## Bifunctional uridylyltransferase/uridylyl-removing enzyme (glnD), Pseudomonas aeruginosa

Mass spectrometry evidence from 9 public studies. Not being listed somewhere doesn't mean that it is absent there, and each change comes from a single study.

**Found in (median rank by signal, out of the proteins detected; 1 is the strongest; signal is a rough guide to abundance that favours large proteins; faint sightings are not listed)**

- cultured cells | rank 1800 of 3800 (7 studies, 1300 to 2900)
- cultured cells (Pseudomonas aeruginosa with Pseudomonas phage WCHPA-P1) | rank 1800 of 3400 (1 study)
- cultured cells (Pseudomonas aeruginosa with Pseudomonas phage phiKZ) | rank 1900 of 3300 (1 study)

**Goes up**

- carbenicillin (4 h) vs untreated 4 h control, in Pseudomonas aeruginosa clinical isolate LESB58 grown in cation-adjusted Mueller-Hinton broth: 1.7× (n=4)

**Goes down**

- hydrogen peroxide (2 h) vs untreated 2 h control, in Pseudomonas aeruginosa clinical isolate LESB58 grown in cation-adjusted Mueller-Hinton broth: 1.7× (n=4)
- nutrient-replete growth vs 48 h nitrogen starvation, in Pseudomonas aeruginosa UCBPP-PA14 cells in MOPS minimal medium: 1.6× (n=4)